Title: NP_001172061.2 leukotriene A-4 hydrolase, Sus scrofa

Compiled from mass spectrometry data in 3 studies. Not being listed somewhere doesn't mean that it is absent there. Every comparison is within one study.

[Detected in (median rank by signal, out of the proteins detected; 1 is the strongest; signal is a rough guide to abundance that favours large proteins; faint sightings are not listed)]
triceps brachii muscle: no. 310 of 950 (1 study)
muscle satellite cells: no. 560 of 2700 (1 study)
skeletal muscle: no. 490 of 1800 (2 studies, 390 to 580)
biceps femoris muscle: no. 350 of 910 (1 study)
skeletal muscle (upper arm): no. 620 of 1600 (1 study)
skeletal muscle (thigh): no. 680 of 1700 (1 study)
heart: no. 980 of 1700 (1 study)